Danio rerio fip1l1b, FIP1 like 1b (S. cerevisiae)

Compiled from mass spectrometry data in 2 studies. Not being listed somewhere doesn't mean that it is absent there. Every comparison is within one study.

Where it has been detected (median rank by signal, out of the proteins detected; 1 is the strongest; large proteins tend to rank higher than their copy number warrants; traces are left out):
larva; rank 3100 of 6000 (1 study)
ventricle; rank 3200 of 5000 (1 study)
atrium; rank 3400 of 5300 (1 study)